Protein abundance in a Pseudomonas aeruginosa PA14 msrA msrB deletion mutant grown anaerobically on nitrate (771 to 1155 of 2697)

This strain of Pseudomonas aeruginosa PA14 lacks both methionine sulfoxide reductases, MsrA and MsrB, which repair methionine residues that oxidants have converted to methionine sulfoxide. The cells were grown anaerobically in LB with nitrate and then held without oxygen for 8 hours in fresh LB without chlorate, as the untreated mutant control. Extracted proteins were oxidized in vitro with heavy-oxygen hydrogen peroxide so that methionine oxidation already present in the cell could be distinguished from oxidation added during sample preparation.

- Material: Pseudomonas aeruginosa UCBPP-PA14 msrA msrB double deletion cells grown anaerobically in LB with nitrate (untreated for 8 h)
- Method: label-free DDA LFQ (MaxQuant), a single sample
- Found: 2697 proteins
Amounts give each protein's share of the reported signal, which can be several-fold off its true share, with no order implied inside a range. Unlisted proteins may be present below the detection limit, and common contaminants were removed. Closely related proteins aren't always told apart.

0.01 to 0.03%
- aguA Agmatine deiminase
- ahpF Alkyl hydroperoxide reductase subunit F
- algB Two-component response regulator AlgB
- algD GDP-mannose 6-dehydrogenase
- algU RNA polymerase sigma factor
- aotP Arginine/ornithine transport protein AotP
- aroB 3-dehydroquinate synthase
- aruF Arginine/ornithine succinyltransferase AI subunit
- catD Putative hydrolase
- ccmE Cytochrome c-type biogenesis protein CcmE
- ccoN Cytochrome-c oxidase
- cheR Chemotaxis protein methyltransferase
- cheY Putative two-component response regulator
- cheZ Protein phosphatase CheZ
- cpo Chloroperoxidase
- cpoB Cell division coordinator CpoB
- crc Exodeoxyribonuclease III
- csaA CsaA protein
- cysE Serine O-acetyltransferase
- cysG Siroheme synthase
- cysI Putative sulfite or nitrite reductas
- dcd dCTP deaminase
- dctP Putative C4-dicarboxylate-binding protein
- dhs Phospho-2-dehydro-3-deoxyheptonate aldolase
- dhT Dihydropyrimidinase
- dnaE DNA polymerase III subunit alpha
- dppC Di/tripeptide transport system permease protein DppC
- dppF Di/tripeptide transport ATP-binding protein DppF
- exoU ExoU
- fabD Malonyl CoA-acyl carrier protein transacylase
- fabF1 3-oxoacyl-[acyl-carrier-protein] synthase 2
- fabZ 3-hydroxyacyl-[acyl-carrier-protein] dehydratase FabZ
- fadA 3-ketoacyl-CoA thiolase
- fimL Pilin biosynthetic protein
- fimX Uncharacterized protein
- fliA RNA polymerase sigma factor FliA
- fliD Flagellar hook-associated protein 2
- fnr-2 Ferredoxin--NADP reductase
- ftsY Signal recognition particle receptor FtsY
- galU UTP--glucose-1-phosphate uridylyltransferase
- glgP Alpha-1,4 glucan phosphorylase
- glgX Putative glycosyl hydrolase
- glnE Bifunctional glutamine synthetase adenylyltransferase/adenylyl-removing enzyme
- glpD Glycerol-3-phosphate dehydrogenase
- gnyH Putative enoyl-CoA hydratase
- gpsA Glycerol-3-phosphate dehydrogenase [NAD(P)+]
- gshA Glutamate--cysteine ligase
- gspE Putative general secretory pathway related protein
- hcpA Secreted protein Hcp
- hemC Porphobilinogen deaminase
- hisG ATP phosphoribosyltransferase
- hldD ADP-L-glycero-D-manno-heptose-6-epimerase
- htpX Protease HtpX
- icsA Iron-binding protein IscA
- ilvH Acetolactate synthase
- ilvI Acetolactate synthase
- katE Catalase
- kdsB 3-deoxy-manno-octulosonate cytidylyltransferase
- kynU Kynureninase
- lepA Elongation factor 4
- leuC 3-isopropylmalate dehydratase large subunit
- minE Cell division topological specificity factor
- mnmA tRNA-specific 2-thiouridylase MnmA
- mnmG tRNA uridine 5-carboxymethylaminomethyl modification enzyme MnmG
- mtnC Enolase-phosphatase E1
- murG UDP-N-acetylglucosamine--N-acetylmuramyl-(pentapeptide) pyrophosphoryl-undecaprenol N-acetylglucosamine transferase
- nadC Quinolinate phosphoribosyltransferase [decarboxylating]
- nagZ Beta-hexosaminidase
- narI Respiratory nitrate reductase gamma chain
- nirE Uroporphyrinogen III methylase
- nirL Siroheme decarboxylase
- nrdR Transcriptional repressor NrdR
- omlA Outer membrane protein assembly factor BamE
- opgH Glucans biosynthesis glucosyltransferase H
- oprC Outer membrane copper receptor OprC
- PA14_01030 Type VI secretion system tube protein Hcp
- PA14_01940 Putative RND efflux membrane fusion protein
- PA14_03270 ATP synthase
- PA14_03350 Uncharacterized protein
- PA14_04100 DUF4399 domain-containing protein
- PA14_04380 Putative hydrolase
- PA14_05820 Putative acyl-CoA transferase
- PA14_05860 Putative long-chain acyl-CoA thioester hydrolase family protein
- PA14_07260 Methyltransf_11 domain-containing protein
- PA14_08460 Putative 2-nitropropane dioxygenase
- PA14_09550 Putative 3-carboxymuconate cyclase
- PA14_10040 Amidase family protein
- PA14_10700 Putative bacteriophytochrome
- PA14_11910 MaoC-like domain-containing protein
- PA14_12570 Probable AsnC-family transcriptional regulator
- PA14_13170 Probable metal transporting P-type ATPase
- PA14_13190 PINc domain-containing protein
- PA14_13990 Putative amino acid ABC transporter
- PA14_14220 Putative nucleoid-associated protein
- PA14_14270 Putative hydrolase, isochorismatase family
- PA14_14860 HTH cro/C1-type domain-containing protein
- PA14_14900 Ancillary SecYEG translocon subunit
- PA14_15580 Possible Type II restriction enzyme, methylase subunit
- PA14_16840 Putative lipoprotein
- PA14_17550 AMP nucleosidase
- PA14_17600 Putative secreted protein
- PA14_19310 Putative transmembrane protein
- PA14_19350 Putative peptidase or cellulase
- PA14_19730 Putative oxidoreductase, short-chain dehydrogenase/reductase family
- PA14_19920 Dihydrolipoamide acetyltransferase component of pyruvate dehydrogenase complex
- PA14_20080 Putative membrane protein
- PA14_21010 Putative FAD-dependent monooxygenase
- PA14_21960 Putative ABC transporter, periplasmic substrate-binding protein
- PA14_22660 ABC-type transporter, periplasmic component
- PA14_24300 DUF1329 domain-containing protein
- PA14_25040 Universal stress protein
- PA14_25490 Putative tolQ-type transport protein
- PA14_27450 Putative universal stress protein
- PA14_27560 Putative ATPase
- PA14_28340 Putative peroxidase
- PA14_30730 Lipoprotein
- PA14_31510 Putative short-chain dehydrogenase
- PA14_31770 Putative oxidoreductase
- PA14_32890 Lipoprotein YgdI/YgdR-like SH3-like domain-containing protein
- PA14_34930 Putative phycobiliprotein
- PA14_41690 Zn_protease domain-containing protein
- PA14_41710 Putative membrain protein
- PA14_42670 Putative membrane protein
- PA14_42820 Putative hydrolase, isochorismatase family
- PA14_43530 Putative glutathione S-transferase
- PA14_43600 Putative thioesterase
- PA14_44780 Putative transcriptional regulator
- PA14_49030 AAA_31 domain-containing protein
- PA14_50630 Lipoprotein
- PA14_50820 Probable esterase
- PA14_51840 Probable cold-shock protein
- PA14_51860 HIT domain-containing protein
- PA14_53230 Probable oxidoreductase
- PA14_54540 Tripartite tricarboxylate transporter substrate binding protein
- PA14_54620 Probable aldehyde dehydrogenase
- PA14_54630 Probable acyl-CoA dehydrogenase
- PA14_55080 Exonuc_VII_L domain-containing protein
- PA14_56370 Putative amidase/protease
- PA14_56550 Acyl-CoA dehydrogenase
- PA14_56850 Putative lipoprotein
- PA14_57040 DUF2470 domain-containing protein
- PA14_57060 Peptide chain release factor RF-3
- PA14_57560 Cytochrome b
- PA14_57600 Putative oxidoreductase, aldo/keto reductase famil
- PA14_57690 Z-ring associated protein G
- PA14_57970 Nucleotide-binding protein PA14_57970
- PA14_58070 Putative tldD protein
- PA14_58410 Putative outer membrane porin
- PA14_61000 CopD domain-containing protein
- PA14_62020 Paraquat-inducible protein B-like protein
- PA14_64050 Putative two-component response regulator
- PA14_66580 Putative Type II secretory pathway protein
- PA14_66690 Putative protease
- PA14_67540 Methyltransf_25 domain-containing protein
- PA14_71570 Putative glucose-6-phosphate 1-epimerase
- PA14_71840 Outer membrane assembly lipoprotein YfiO
- PA14_72250 Putative metalloprotease
- PA14_72360 Inhibitor of vertebrate lysozyme
- PA14_72840 Putative short chain dehydrogenase
- parE DNA topoisomerase 4 subunit B
- pdxJ Pyridoxine 5'-phosphate synthase
- phaJ1 (R)-specific enoyl-CoA hydratase
- pilG Type IV pili response regulator PilG
- pilO Type 4 fimbrial biogenesis protein PilO
- pilP Type 4 fimbrial biogenesis protein PilP
- pilT Twitching motility protein PilT
- pilU Twitching motility protein PilU
- ponA DD-transpeptidase
- ppiA Peptidyl-prolyl cis-trans isomerase
- ppiC2 Peptidyl-prolyl cis-trans isomerase C2
- pqsC PqsC
- pqsH 2-heptyl-3-hydroxy-4(1H)-quinolone synthase
- prfB Peptide chain release factor 2
- purE N5-carboxyaminoimidazole ribonucleotide mutase
- putP Sodium/proline symporter
- pyoS3I Immunity protein S3I structureal protein
- pyrB Aspartate carbamoyltransferase catalytic subunit
- pyrD Dihydroorotate dehydrogenase (quinone)
- pyrR Bifunctional protein PyrR
- ribB 3,4-dihydroxy-2-butanone 4-phosphate synthase
- rsmG Ribosomal RNA small subunit methyltransferase G
- selD Selenide, water dikinase
- speA Biosynthetic arginine decarboxylase
- speE Polyamine aminopropyltransferase
- sppA Putative peptidase
- spuB Glutamine synthetase
- srmB Putative ATP-dependent RNA helicase
- sseA 3-mercaptopyruvate sulfurtransferase
- tatA Sec-independent protein translocase protein TatA
- trpC Indole-3-glycerol phosphate synthase
- trpE Anthranilate synthase component 1
- trxB1 Thioredoxin reductase
- uvrD DNA helicase
- ycaC Putative hydrolase
- ydjA Putative NAD(P)H nitroreductase
- yegQ Putative peptidase
- yfcG Probable glutathione S-transferase
- yhiH Putative ATP-binding/permease fusion ABC transporter
- yidC Membrane protein insertase YidC
- yigN Putative rhodanese-like domain protein
- yjgR AAA domain-containing protein
- yrbH Arabinose 5-phosphate isomerase

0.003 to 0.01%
- adi Putative Orn/Arg/Lys decarboxylase
- algW Probable periplasmic serine endoprotease DegP-like
- apeB Probable M18 family aminopeptidase 2
- arnA Bifunctional polymyxin resistance protein ArnA
- aspC Aminotransferase
- cafA Cytoplasmic axial filament protein
- cmpX Putative cytoplasmic membrane protein
- coaE Dephospho-CoA kinase
- cycH Cytochrome c-type biogenesis protein
- cysZ Sulfate transporter CysZ
- ddlA D-alanine--D-alanine ligase
- ddlB D-alanine--D-alanine ligase
- deaD ATP-dependent RNA helicase DeaD
- def Peptide deformylase
- dgcP Diguanylate cyclase DgcP
- dgt Probable deoxyguanosinetriphosphate triphosphohydrolase
- dppA5 Probable di/tripeptide-binding protein 5
- dsbG Thiol:disulfide interchange protein
- engB Probable GTP-binding protein EngB
- eprS Putative serine protease
- fabH Beta-ketoacyl-[acyl-carrier-protein] synthase III
- fabI Enoyl-[acyl-carrier-protein] reductase
- fiuA Putative hydroxamate-type ferrisiderophore receptor
- fixG Putative ferredoxin
- fmt Methionyl-tRNA formyltransferase
- folD Bifunctional protein FolD
- folP Dihydropteroate synthase
- folX D-erythro-7,8-dihydroneopterin triphosphate epimerase
- gacA Response regulator GacA
- gltJ Putative permease of ABC transporter
- gltK Putative ATP-binding component of ABC transporter
- gmhA Phosphoheptose isomerase
- gmk Guanylate kinase
- gnyL Hydroxymethylglutaryl-CoA lyase
- hemH Ferrochelatase
- hisA 1-(5-phosphoribosyl)-5-[(5-phosphoribosylamino)methylideneamino] imidazole-4-carboxamide isomerase
- hisC1 Histidinol-phosphate aminotransferase
- hmgA Homogentisate 1,2-dioxygenase
- hupA Putative DNA-binding protein HU family
- ihfB Integration host factor subunit beta
- ispF 2-C-methyl-D-erythritol 2,4-cyclodiphosphate synthase
- lepB Signal peptidase I
- lldA L-lactate dehydrogenase
- lldD L-lactate dehydrogenase
- mioC Putative flavodoxin
- mnmE tRNA modification GTPase MnmE
- mocA Putative oxidoreductase
- moxR Putative methanol dehydrogenase regulatory protein
- mpl UDP-N-acetylmuramate--L-alanyl-gamma-D-glutamyl-meso-2,6-diaminoheptandioate ligase
- mtnA Methylthioribose-1-phosphate isomerase
- mtnD Acireductone dioxygenase
- mutL DNA mismatch repair protein MutL
- nosD Copper ABC transporter, periplasmic copper-binding protein
- nosL Putative nitrous oxide reductase protein
- nrdG Putative radical-activating enzyme
- nuoA1 NADH-quinone oxidoreductase subunit A 1
- orfL Putative group 1 glycosyl transferase
- orn Oligoribonuclease
- PA14_01020 Type VI secretion system contractile sheath large subunit
- PA14_01110 Phage_base_V domain-containing protein
- PA14_01240 Carbonic anhydrase
- PA14_03210 Secreted protein
- PA14_03860 Putative glutamine synthetase
- PA14_04810 Aldehyde dehydrogenase
- PA14_06130 Virginiamycin B lyase
- PA14_08500 Putative integral membrane protein
- PA14_09580 NMO domain-containing protein
- PA14_10530 Putative transcriptional regulator, GntR family
- PA14_10560 DUF934 domain-containing protein
- PA14_10770 Histidine kinase
- PA14_11260 Putative NAD-dependent epimerase
- PA14_11370 Putative lipoprotein
- PA14_11970 Putative 3-methyladenine DNA glycosylase
- PA14_12160 Putative murein transglycosylase
- PA14_12300 Putative Mg2+ and Co2+ transporter CorC
- PA14_12980 Possible membrane protein
- PA14_13090 Probable 3-ketoacyl-CoA thiolase
- PA14_13110 Probable medium-chain acyl-CoA ligase
- PA14_15120 Putative membrane or periplasmic protein
- PA14_16580 Flavohemoglobin expression-modulating QEGLA motif protein
- PA14_16820 Putative efflux transmembrane protein
- PA14_17410 S-formylglutathione hydrolase
- PA14_17690 Putative glutamate synthase, large subunit
- PA14_18590 UPF0246 protein PA14_18590
- PA14_21000 Condensation domain-containing protein
- PA14_21440 Putative HIT family protein
- PA14_22650 Putative ABC-type uncharacterized transport system
- PA14_23720 Putative translation initiation inhibitor
- PA14_24600 Putative carboxypeptidase
- PA14_25520 UPF0434 protein PA14_25520
- PA14_25800 Putative transcriptional regulator, TetR family
- PA14_26540 PBPb domain-containing protein
- PA14_28830 ATP-binding protein
- PA14_29160 VWA domain-containing protein
- PA14_30100 JmjC domain-containing protein
- PA14_30360 Putative anthranilate phosphoribosyltransferase
- PA14_30710 Putative activator of osmoprotectant transporter
- PA14_31690 Translocation and assembly module TamB C-terminal domain-containing protein
- PA14_32950 Amidohydro_3 domain-containing protein
- PA14_34670 Putative enzyme of the cupin superfamily
- PA14_36200 Putative binding protein component of ABC transporter
- PA14_36730 Maltokinase
- PA14_40430 Putative O-Methyltransferase
- PA14_40860 Putative sterol carrier protein
- PA14_41130 Putative binding protein component of ABC transporter
- PA14_41730 ATP-grasp domain-containing protein
- PA14_47090 Serine protease
- PA14_47490 Putative enzyme
- PA14_48590 Methyltransf_25 domain-containing protein
- PA14_49440 Probable two-component response regulator
- PA14_49480 ABC transporter domain-containing protein
- PA14_51320 Putative beta-barrel assembly-enhancing protease
- PA14_51980 Arsenate reductase
- PA14_52020 DUF2066 domain-containing protein
- PA14_53110 Probable oxidoreductase
- PA14_54490 HDOD domain-containing protein
- PA14_55200 Probable amidase
- PA14_56730 Sacchrp_dh_NADP domain-containing protein
- PA14_56810 Putative lemA-like protein
- PA14_57200 Putative glutathione S-transferase
- PA14_57930 Lipopolysaccharide export system ATP-binding protein LptB
- PA14_58080 Putative carbon-nitrogen hydrolase
- PA14_60410 CreA protein
- PA14_60490 Putative cytochrome c
- PA14_62260 Cyclic nucleotide-binding domain-containing protein
- PA14_63100 Putative ferredoxin
- PA14_63280 Putative transcriptional regulator
- PA14_64930 Putative ADP-ribose pyrophosphatase
- PA14_65570 Histidine kinase
- PA14_65795 Probable acetolactate synthase large subunit
- PA14_66120 Spore protein YkvP/CgeB glycosyl transferase-like domain-containing protein
- PA14_66190 Serine/threonine protein kinase
- PA14_68000 Probable Fe(2+)-trafficking protein
- PA14_68250 Probable two-component response regulator
- PA14_68510 Putative acyl-CoA dehydrogenase
- PA14_68800 Putative phosphate transport regulator
- PA14_68955 Probable FAD-dependent oxidoreductase
- PA14_69340 Putative ATP-binding component of ABC transporter
- PA14_70550 Putative epimerase
- PA14_70580 Putative signal transduction protein
- PA14_70790 Putative two-component response regulator
- PA14_70930 Putative long-chain acyl-CoA thioester hydrolase
- pabB Aminodeoxychorismate synthase
- panB2 3-methyl-2-oxobutanoate hydroxymethyltransferase 2
- panE 2-dehydropantoate 2-reductase
- pgl 6-phosphogluconolactonase
- pilB Type 4 fimbrial biogenesis protein PilB
- pilF Type 4 fimbrial biogenesis protein PilF
- pilR Two-component response regulator PilR
- pncB2 Nicotinate phosphoribosyltransferase
- prfA Peptide chain release factor 1
- prfC Peptide chain release factor 3
- pscC Type 3 secretion system secretin
- pssA CDP-diacylglycerol--serine O-phosphatidyltransferase
- pth Peptidyl-tRNA hydrolase
- pyrF Orotidine 5'-phosphate decarboxylase
- rbfA Ribosome-binding factor A
- rlmE Ribosomal RNA large subunit methyltransferase E
- rnc Ribonuclease 3
- rnk Nucleoside diphosphate kinase regulator
- selA L-seryl-tRNA(Sec) selenium transferase
- serB O-phosphoserine phosphohydrolase
- srkA Stress response kinase A
- trkA Trk system potassium uptake protein TrkA
- trpB Tryptophan synthase beta chain
- tsp Periplasmic tail-specific protease
- ubiD 3-octaprenyl-4-hydroxybenzoate carboxy-lyase
- ubiJ Ubiquinone biosynthesis accessory factor UbiJ
- ugpQ Putative phosphodiesterase
- uup ATP-binding protein Uup
- vacJ Putative lipoprotein
- xthA Exodeoxyribonuclease III
- yafV Putative amidohydrolase
- ycgM Putative fumarylacetoacetate hydrolase family protein
- yciI Putative cytoplasmic protein
- yciK Putative oxidoreductase, short-chain dehydrogenase/reductase family
- yciO Putative SUA5/yciO/yrdC family:Sua5/YciO/YrdC/YwlC protein family
- ydhD Glutaredoxin
- yegE Diguanylate cyclase
- yjgP Lipopolysaccharide export system permease protein LptF
- yqjC Putative exported protein
- ywnB NAD(P)-bd_dom domain-containing protein
- zapE Cell division protein ZapE